rps6e (Small ribosomal subunit protein eS6) in Methanococcus maripaludis [Q6LXY7]

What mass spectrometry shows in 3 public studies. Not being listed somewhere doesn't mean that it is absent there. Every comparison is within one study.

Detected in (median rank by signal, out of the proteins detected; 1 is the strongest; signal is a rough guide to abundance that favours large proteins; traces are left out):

  cultured cells (Methanococcus maripaludis with Desulfovibrio vulgaris) [rank 250 of 3000 (1 study)]
  cultured cells [rank 180 of 730 (3 studies, 58 to 270)]

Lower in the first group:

  syntrophic coculture of Methanococcus maripaludis and Desulfovibrio vulgaris | HR2 coculture sample 1000 vs ancestral coculture | 1.7-fold (n=5)